== VIT_13s0067g02640 (Alpha-galactosidase) in Vitis vinifera ==

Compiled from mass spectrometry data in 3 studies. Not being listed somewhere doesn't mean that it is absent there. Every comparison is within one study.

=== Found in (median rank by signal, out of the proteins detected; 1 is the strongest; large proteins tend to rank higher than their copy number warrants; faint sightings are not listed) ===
- berry skin — rank 300 of 1000 (1 study)
- leaf petiole — rank 800 of 3900 (1 study)
- leaf petiole (Vitis vinifera with Grapevine red blotch virus) — rank 830 of 4000 (1 study)
- berry skin (Vitis vinifera with Vitis labrusca) — rank 510 of 820 (1 study)
- leaf (Vitis vinifera with Grapevine red blotch virus) — rank 1500 of 2400 (1 study)
- leaf — rank 1600 of 2300 (1 study)
- young leaf (Vitis vinifera with Grapevine red blotch virus) — rank 1700 of 2400 (1 study)

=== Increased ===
- veraison vs pre-veraison, in berry mesocarp of Niagara Rosada grapevine: 4.3x (n=3)
- post-veraison vs pre-veraison, in berry mesocarp of Niagara Rosada grapevine: 5.4x (n=3)